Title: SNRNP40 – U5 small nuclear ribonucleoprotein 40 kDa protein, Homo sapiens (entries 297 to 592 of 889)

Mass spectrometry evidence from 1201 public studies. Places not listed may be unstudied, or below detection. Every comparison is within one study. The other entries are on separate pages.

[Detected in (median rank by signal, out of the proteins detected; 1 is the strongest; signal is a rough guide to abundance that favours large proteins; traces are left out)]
Huh7 xenograft tumor (Homo sapiens with Mus musculus); no. 1200 of 4400 (1 study)
LGG275 astrocytoma cells; no. 1400 of 5300 (1 study)
neuroepithelial stem cells; no. 1100 of 3200 (1 study)
MEG-01 cells; no. 1600 of 7300 (2 studies, 1300 to 1900)
A1847 cells; no. 1200 of 4400 (1 study)
brain endothelial cells; no. 1700 of 8500 (1 study)
MOLT-4 cells; no. 1400 of 5600 (2 studies)
SK-MEL-239 cells; no. 1300 of 4700 (1 study)
SeAx cells; no. 1100 of 3500 (1 study)
A549-hACE2 cells (Homo sapiens with Severe acute respiratory syndrome coronavirus 2); no. 1600 of 6700 (1 study)
enteroids; no. 1500 of 6300 (1 study)
LNCaP-abl cells; no. 830 of 1900 (1 study)
bronchial epithelial cells; no. 1300 of 4600 (2 studies)
umbilical cord blood; no. 890 of 2200 (1 study)
brain microvascular endothelial cells; no. 1300 of 4900 (5 studies, 1200 to 1400)
143B cells; no. 1300 of 4500 (1 study)
RPTEC/TERT1 cells; no. 1100 of 3300 (2 studies, 880 to 1300)
hematopoietic stem cells; no. 1100 of 3500 (1 study)
OE33 cells; no. 1400 of 5500 (1 study)
T24 cells; no. 1100 of 3000 (3 studies, 860 to 1400)
AGS cells; no. 1400 of 5300 (3 studies, 1400 to 1500)
LN-229 cells; no. 1000 of 2900 (1 study)
MCF7 and T47D cells; no. 1700 of 7400 (1 study)
ACH-3P cells; no. 980 of 2600 (1 study)
HPNE cells; no. 1400 of 4900 (1 study)
HBEC3-KT cells; no. 1300 of 4600 (1 study)
HUVEC; no. 1600 of 6500 (5 studies, 1300 to 1600)
NCI-H660 cells; no. 1900 of 9500 (1 study)
pheochromocytoma cells; no. 1200 of 3600 (1 study)
A549-hACE2 cells; no. 1600 of 6700 (1 study)
iPSC-derived astrocytes (Homo sapiens with JC polyomavirus); no. 1700 of 7600 (1 study)
PEO1 cells; no. 1600 of 6300 (1 study)
cortical organoids; no. 1400 of 4900 (4 studies, 990 to 1900)
esophagus; no. 1500 of 5900 (2 studies, 1100 to 1900)
SK-HEP-1 cells; no. 1200 of 3600 (1 study)
2102Ep cells; no. 1100 of 3200 (1 study)
cervical squamous cell carcinoma cells; no. 1600 of 6300 (1 study)
SW1463 cells; no. 1800 of 8600 (1 study)
WM239A cells; no. 1700 of 7200 (1 study)
JSQ-3 cells; no. 1100 of 3300 (1 study)
MKN cells; no. 940 of 2200 (1 study)
iPSC-derived midbrain dopaminergic neurons; no. 1600 of 6800 (2 studies, 990 to 2300)
A549 cells; no. 1600 of 6300 (25 studies, middle half 1400 to 1900)
coronary artery endothelial cells; no. 1200 of 3900 (4 studies, 1100 to 2000)
AC16 cells (Homo sapiens with Severe acute respiratory syndrome coronavirus 2); no. 1300 of 4400 (1 study)
DU145 cells; no. 1600 of 6200 (2 studies, 1400 to 1700)
head and neck squamous cell carcinoma tumor; no. 1900 of 9200 (1 study)
WM-266-4 cells; no. 990 of 2500 (1 study)
iPSC-derived neural cells; no. 1800 of 8300 (1 study)
bladder cancer cell lines; no. 1400 of 4900 (1 study)
CD8+ T cells; no. 1000 of 2600 (3 studies, 920 to 1100)
IMR-90 cells; no. 1700 of 7500 (1 study)
fibroblasts; no. 1500 of 5700 (6 studies, 500 to 2900)
THP-1 cells; no. 1300 of 4400 (17 studies, middle half 1000 to 1500)
WPMY-1 cells; no. 1100 of 3100 (1 study)
kidney endothelial cells; no. 1900 of 8500 (1 study)
neural stem cell spheroids; no. 1000 of 2600 (1 study)
endothelial cells; no. 1300 of 4300 (1 study)
MDA-MB-468 cells; no. 1500 of 5600 (5 studies, 830 to 3000)
SNU-387 cells; no. 1600 of 6300 (2 studies, 1600 to 1700)
Caki-2 cells; no. 1200 of 3300 (1 study)
left ventricle; no. 1600 of 6200 (3 studies, 1500 to 3500)
internal thoracic artery endothelial cells; no. 1100 of 3000 (1 study)
CD4+ CAR-T cells; no. 1500 of 5100 (1 study)
NUGC cells; no. 970 of 2200 (1 study)
SW1990 cells; no. 1700 of 7000 (1 study)
pericytes; no. 1700 of 6500 (1 study)
H441 cells; no. 1800 of 7600 (3 studies, 480 to 2100)
HPAF-II cells; no. 1300 of 3800 (2 studies, 1100 to 1500)
C3A cells; no. 1200 of 3400 (1 study)
LNCaP cells; no. 1500 of 5000 (8 studies, middle half 960 to 1600)
C1R cells; no. 980 of 2200 (1 study)
urothelial tumor cells; no. 1300 of 3700 (1 study)
Hs 578T cells; no. 1600 of 5600 (2 studies, 1500 to 1600)
SU-DIPGXIII cells; no. 1100 of 2600 (1 study)
iPSC-derived neuronal cells; no. 1800 of 7600 (1 study)
HK-2 cells (Homo sapiens with Severe acute respiratory syndrome coronavirus 2); no. 1400 of 4300 (1 study)
regulatory T cells; no. 1200 of 3100 (1 study)
SCC13 cells; no. 1400 of 4400 (1 study)
HFE cells; no. 850 of 1700 (1 study)
A-498 cells; no. 1500 of 5300 (2 studies, 1200 to 1900)
lung endothelial cells; no. 1900 of 8500 (1 study)
low-grade serous ovarian carcinoma cell lines; no. 1500 of 5500 (1 study)
bone marrow leukemic blasts; no. 980 of 2200 (1 study)
THP-1 macrophages; no. 1500 of 4900 (7 studies, 1200 to 2600)
mature monocyte-derived dendritic cells (Homo sapiens with human herpesvirus 2); no. 1300 of 3800 (1 study)
Huh1 cells; no. 1600 of 5900 (2 studies, 1100 to 2100)
myospheres; no. 1000 of 2500 (1 study)
Calu-3 cells (Homo sapiens with Severe acute respiratory syndrome coronavirus 2); no. 1800 of 7400 (4 studies, 1400 to 2100)
HCCLM3 cells; no. 1600 of 5800 (1 study)
BT40 cells; no. 1400 of 4600 (1 study)
SF188 cells; no. 1100 of 2800 (1 study)
T cells; no. 1300 of 3700 (7 studies, 890 to 1900)
cardiac endothelial cells; no. 2000 of 8400 (1 study)
MDA-MB-231 cells; no. 1500 of 4600 (36 studies, middle half 1100 to 1900)
H4 cells; no. 1500 of 5100 (1 study)
MCF-7 cells; no. 1500 of 4600 (30 studies, middle half 1200 to 1700)
DAOY cells; no. 1700 of 5900 (2 studies, 1600 to 1700)
metastatic pancreatic ductal adenocarcinoma tumor; no. 1800 of 7000 (1 study)
AsPC-1 cells; no. 1400 of 4000 (3 studies, 1200 to 2700)
cultured adipocytes; no. 1700 of 6000 (1 study)
liver endothelial cells; no. 2000 of 8400 (1 study)
MCF10A cells; no. 1500 of 4500 (10 studies, middle half 1300 to 1800)
monocytes (Homo sapiens with Zika virus); no. 1200 of 2800 (1 study)
HFF-1 cells (Homo sapiens with Human betaherpesvirus 5); no. 1600 of 5100 (1 study)
LS1034 cells; no. 1900 of 7900 (1 study)
EBC-1 cells; no. 1800 of 7100 (1 study)
TEX cells; no. 1800 of 6800 (1 study)
frontal lobe; no. 1200 of 3000 (1 study)
transplanted colon organoids; no. 1500 of 4700 (1 study)
MelJuSo cells; no. 1600 of 5000 (2 studies, 1100 to 2000)
A549 cells (Homo sapiens with Influenza B virus); no. 1600 of 5300 (1 study)
imBMEP-A cells; no. 1300 of 3500 (1 study)
MUTZ-3 cells; no. 1400 of 4200 (1 study)
gastric cancer cell lines; no. 1900 of 7500 (1 study)
hCMEC/D3 cells; no. 1600 of 5500 (2 studies, 1200 to 2000)
HFFF2 cells (Homo sapiens with Human betaherpesvirus 5); no. 1800 of 6800 (1 study)
cardiac organoids; no. 1600 of 5200 (2 studies, 1500 to 1700)
conventional CD4+ T cells; no. 1200 of 3000 (1 study)
dentate gyrus; no. 1500 of 4900 (1 study)
Expi293F cells; no. 1300 of 3400 (1 study)
Huh7 cells (Homo sapiens with Poliovirus); no. 940 of 1800 (1 study)
Caco-2 cells (Homo sapiens with Severe acute respiratory syndrome coronavirus 2); no. 1600 of 5100 (4 studies, 1200 to 2000)
cortical neurons; no. 1000 of 2200 (1 study)
aortic endothelial cells; no. 1800 of 6100 (2 studies, 1600 to 1900)
RPE1 cells; no. 1400 of 3800 (4 studies, 1200 to 1900)
OVCAR-8 cells; no. 1700 of 6000 (3 studies, 1300 to 3100)
SUIT-2 cells; no. 1100 of 2300 (2 studies, 950 to 1200)
mesenchymal stem cells; no. 1900 of 6800 (3 studies, 1500 to 3000)
valve interstitial cells; no. 2000 of 7600 (1 study)
umbilical vein endothelial cells; no. 1700 of 5600 (4 studies, 1200 to 2000)
NCI-H838 cells; no. 1300 of 3100 (1 study)
intermediate monocytes; no. 1400 of 4100 (1 study)
blood outgrowth endothelial cells; no. 2100 of 8300 (1 study)
786-O cells; no. 1100 of 2200 (1 study)
SCC61 cells; no. 1300 of 3300 (1 study)
luminal progenitor cells; no. 1700 of 5800 (1 study)
BJ-5ta cells; no. 1800 of 6400 (1 study)
CD8+ T cell clones; no. 1200 of 2800 (1 study)
LNCaP AI cells; no. 1900 of 6700 (1 study)
granulosa cells; no. 1600 of 4600 (3 studies, 1300 to 2100)
monocyte-derived mature dendritic cells (Homo sapiens with Human alphaherpesvirus 2); no. 1400 of 3900 (1 study)
pancreatic tumor; no. 2100 of 8200 (2 studies, 1600 to 2600)
mature monocyte-derived dendritic cells; no. 1400 of 3800 (1 study)
RD cells (Homo sapiens with Enterovirus A71); no. 1200 of 2600 (1 study)
GSC456 glioblastoma stem cells; no. 1900 of 7000 (1 study)
SUIT-2.028 cells; no. 960 of 1700 (1 study)
peripheral blood mononuclear cells; no. 1800 of 5900 (5 studies, 1200 to 1900)
monocyte-derived macrophages; no. 1800 of 5700 (7 studies, 540 to 4000)
induced neurons; no. 1800 of 5900 (5 studies, 1200 to 3100)
tumor; no. 1800 of 6200 (1 study)
LM2 cells; no. 2000 of 7400 (1 study)
SQ20B cells; no. 1300 of 3200 (1 study)
DKFZ-BT40 cells; no. 1800 of 5600 (1 study)
melanoma tumor; no. 1200 of 2700 (1 study)
Ishikawa cells; no. 1700 of 5400 (2 studies, 1600 to 1800)
BT-549 cells; no. 1800 of 5900 (4 studies, 1000 to 2000)
A549 cells (Homo sapiens with Simian adenovirus Y25 with Severe acute respiratory syndrome coronavirus 2); no. 1900 of 6400 (1 study)
monocyte-derived mature dendritic cells; no. 1500 of 3900 (1 study)
articular chondrocytes; no. 2000 of 7200 (1 study)
MCF7-TR cells; no. 1300 of 3100 (1 study)
SK-N-SH cells (Homo sapiens with Severe acute respiratory syndrome coronavirus 2); no. 1600 of 4600 (1 study)
HLE-B3 cells; no. 1600 of 4600 (1 study)
Caco-2 cells; no. 1700 of 5200 (5 studies, 1100 to 3300)
KM12L4a cells; no. 1800 of 5600 (1 study)
low-grade serous ovarian cancer cells; no. 1400 of 3400 (1 study)
adipose-derived stem cells; no. 1300 of 3100 (1 study)
hepatic stellate cells; no. 1900 of 6400 (1 study)
H1944 cells; no. 1200 of 2700 (1 study)
tonsil; no. 1700 of 5000 (1 study)
CD3+ T cells; no. 1300 of 3100 (1 study)
AMO-1 cells; no. 1700 of 5300 (1 study)
SiHa cells (Homo sapiens with Human papillomavirus type 16); no. 1500 of 3900 (1 study)
triple-negative breast cancer cells; no. 1100 of 2300 (1 study)
HEL cells; no. 1800 of 5500 (1 study)
adrenal gland; no. 2000 of 6900 (2 studies, 1800 to 2200)
skin tumor; no. 2000 of 6500 (1 study)
rectal cancer; no. 1500 of 4000 (1 study)
iPSC-derived dopaminergic neurons; no. 2300 of 8800 (1 study)
vertebra bone marrow; no. 1800 of 5400 (1 study)
A549 cells (Homo sapiens with Severe acute respiratory syndrome coronavirus 2); no. 1600 of 4100 (4 studies, 940 to 1800)
astrocytes (Homo sapiens with Human immunodeficiency virus 1 with Severe acute respiratory syndrome coronavirus 2); no. 1800 of 5600 (1 study)
exocrine pancreas; no. 1900 of 5800 (2 studies, 1200 to 2500)
HFFF2 cells; no. 2000 of 6700 (1 study)
pelvis; no. 1800 of 5400 (1 study)
breast tumor; no. 1600 of 4400 (4 studies, 450 to 2300)
microglia; no. 2100 of 7200 (1 study)
epidermis; no. 1300 of 2600 (1 study)
proximal tubular epithelial cells; no. 2000 of 6400 (1 study)
colon cancer cells; no. 1900 of 6100 (1 study)
trophoblast stem cells; no. 1800 of 5200 (2 studies, 1500 to 2100)
blastocyst; no. 1900 of 5800 (1 study)
PL45 cells; no. 1200 of 2500 (1 study)
cardiac microtissue; no. 1400 of 3300 (1 study)
SK-OV-3 cells; no. 1700 of 4400 (4 studies, 1100 to 2000)
RC-K8 cells; no. 2200 of 7800 (1 study)
differentiated SH-SY5Y cells; no. 920 of 1300 (1 study)
epidermis of skin equivalent; no. 1500 of 3700 (1 study)
JJN-3 cells; no. 2300 of 8400 (1 study)
amniotic fluid cells; no. 1300 of 2700 (1 study)
skull; no. 1600 of 4200 (2 studies, 1300 to 2000)
thyroid gland; no. 1600 of 4100 (2 studies, 1500 to 1800)
brain organoids (Homo sapiens with Oropouche virus); no. 1800 of 5200 (1 study)
iPSC-derived neural stem cells; no. 980 of 1500 (1 study)
nasal epithelium ALI culture (Homo sapiens with Severe acute respiratory syndrome coronavirus 2); no. 1700 of 4300 (1 study)
H1975 cells; no. 1400 of 3000 (1 study)
HFF-1 cells; no. 1700 of 4700 (4 studies, 1400 to 3100)
ARPE-19 cells; no. 2100 of 6600 (2 studies, 1800 to 2400)
midbrain organoids; no. 1700 of 4400 (2 studies, 990 to 2400)
SK-BR-3 cells; no. 1900 of 5600 (3 studies, 1400 to 3000)
BT-474 cells; no. 2000 of 5800 (4 studies, 1300 to 2900)
bone marrow plasma cells; no. 1800 of 4900 (2 studies, 1400 to 2200)
iPSC-derived midbrain progenitor cells; no. 2100 of 6700 (1 study)
iPSC-derived astrocytes; no. 2100 of 6800 (4 studies, 1800 to 3000)
BT-20 cells; no. 2000 of 6000 (2 studies, 1900 to 2100)
pericytes (Homo sapiens with Human immunodeficiency virus 1 with Severe acute respiratory syndrome coronavirus 2); no. 2100 of 6500 (1 study)
dermal microvascular endothelial cells; no. 2100 of 6700 (2 studies, 1500 to 2700)
NB1 cells; no. 2400 of 8300 (2 studies, 1400 to 3300)
endothelial colony forming cells; no. 2400 of 8300 (1 study)
nasal epithelium ALI culture; no. 1700 of 4300 (1 study)
NALM-6 cells; no. 2400 of 8100 (1 study)
alveolar type 2 epithelial cells; no. 1300 of 2600 (1 study)
aortic smooth muscle cells; no. 1900 of 5300 (1 study)
iPSC-derived neural stem cells (Homo sapiens with Zika virus); no. 1000 of 1500 (1 study)
UPMM3 cells; no. 1500 of 3200 (1 study)
BPH1 cells; no. 1000 of 1600 (1 study)
pericytes (Homo sapiens with Severe acute respiratory syndrome coronavirus 2); no. 2100 of 6500 (1 study)
cancer-associated fibroblasts; no. 2200 of 6700 (2 studies, 1500 to 2800)
HPAC cells; no. 1300 of 2400 (3 studies, 1000 to 2200)
urinary bladder; no. 1800 of 4600 (1 study)
T47D cells; no. 1900 of 5200 (6 studies, 1300 to 3400)
Huh7 cells (Homo sapiens with Dengue virus); no. 1100 of 1800 (1 study)
oral squamous cell carcinoma; no. 1800 of 4600 (1 study)
skull bone marrow; no. 1800 of 4300 (1 study)
colorectal adenoma; no. 1900 of 5200 (2 studies, 1900 to 2000)
monocyte-derived mature dendritic cells (Homo sapiens with Human alphaherpesvirus 1); no. 1700 of 3900 (1 study)
cholangiocytes; no. 2300 of 7500 (1 study)
Huh7 cells (Homo sapiens with Zika virus); no. 1100 of 1800 (1 study)
OKF6/TERT1 cells; no. 1700 of 4100 (1 study)
monocytes; no. 1400 of 2800 (3 studies, 1200 to 2700)
NCI-H929 cells; no. 2500 of 8500 (1 study)
pancreas; no. 2100 of 6200 (3 studies, 1400 to 3200)
foreskin fibroblasts; no. 1500 of 3000 (3 studies, 1400 to 2000)
limbal epithelial stem cells; no. 1700 of 4100 (1 study)
jejunal enteroids; no. 2200 of 6700 (1 study)
astrocytes (Homo sapiens with Severe acute respiratory syndrome coronavirus 2); no. 2000 of 5600 (1 study)
lung; no. 2000 of 5300 (6 studies, 1300 to 2400)
MRC-5 cells (Homo sapiens with Simian adenovirus Y25 with Severe acute respiratory syndrome coronavirus 2); no. 2100 of 5900 (1 study)
induced hepatocytes; no. 2100 of 5900 (1 study)
hTERT RPE-1 cells; no. 2400 of 7800 (2 studies, 1600 to 3200)
NCI-H1568 cells; no. 2300 of 7200 (1 study)
epidermal keratinocytes; no. 1600 of 3400 (2 studies, 1400 to 1800)
SW1710 cells; no. 1400 of 2500 (1 study)
iPSC-derived cortical neurons; no. 2000 of 5500 (2 studies, 1200 to 2800)
vertebra; no. 2100 of 5700 (1 study)
RERF-LC-KJ cells; no. 1600 of 3300 (1 study)
endometrium; no. 1700 of 4000 (1 study)
urothelial cells; no. 2400 of 7500 (1 study)
Capan-2 cells; no. 1400 of 2400 (3 studies, 1000 to 1500)
colon mucosa; no. 1800 of 4200 (3 studies, 1800 to 2200)
astrocytes; no. 1700 of 4000 (3 studies, 1100 to 1900)
DKFZ-BT66 cells; no. 2100 of 5700 (1 study)
urothelial cells (Homo sapiens with BK polyomavirus); no. 2400 of 7500 (1 study)
intestinal organoid monolayers (Homo sapiens with microbial community); no. 2200 of 6300 (1 study)
pancreatic neuroendocrine neoplasm; no. 2300 of 7000 (1 study)
glioblastoma stem cells; no. 1500 of 2900 (2 studies, 1400 to 1700)
mature monocyte-derived dendritic cells (Homo sapiens with human herpesvirus 1); no. 1700 of 3800 (1 study)
CFPAC-1 cells; no. 1300 of 2200 (2 studies, 1200 to 1500)
MRC-5 cells; no. 1900 of 4700 (2 studies, 1600 to 2300)
spleen; no. 1600 of 3200 (1 study)
pelvis bone marrow; no. 2100 of 5500 (1 study)
colon; no. 1900 of 4600 (4 studies, 810 to 2500)
H4 neuroglioma cells; no. 1700 of 3500 (1 study)
colorectal tumor; no. 2000 of 5100 (4 studies, 1800 to 3100)
cultured breast cell line; no. 2400 of 6900 (1 study)
bile duct; no. 1900 of 4600 (1 study)
SCC-25 cells; no. 1600 of 3300 (1 study)
blood neutrophils; no. 1600 of 3100 (7 studies, 1100 to 2400)
epithelial cells; no. 1500 of 2900 (1 study)
skin; no. 1900 of 4200 (6 studies, 1200 to 2600)
NCH82 cells; no. 1500 of 2600 (1 study)
LX-2 cells; no. 2400 of 7300 (2 studies, 2000 to 2900)
placental villi (Homo sapiens with Zika virus); no. 1600 of 3200 (1 study)
UPMD2 cells; no. 1600 of 3200 (1 study)
iPSC-derived microglia; no. 2400 of 6700 (2 studies, 1600 to 3100)
AML blasts; no. 2200 of 5800 (2 studies, 1000 to 3300)
ovarian carcinoma; no. 1900 of 4400 (1 study)
ABC-1 cells; no. 1700 of 3300 (1 study)
myotubes; no. 1800 of 3700 (2 studies, 1300 to 2200)
dermal fibroblasts; no. 2200 of 5800 (6 studies, 1500 to 2800)
air-liquid interface bronchial epithelial cultures (Homo sapiens with Rhinovirus C); no. 1300 of 1900 (1 study)
breast; no. 2400 of 6600 (2 studies, 1800 to 2900)
bone marrow mesenchymal stromal cells; no. 2000 of 4800 (2 studies, 1300 to 2700)
KGN cells; no. 1900 of 4100 (3 studies, 1800 to 2700)
trophectoderm stem cells; no. 1600 of 3000 (1 study)
CHME3 cells; no. 1800 of 3800 (1 study)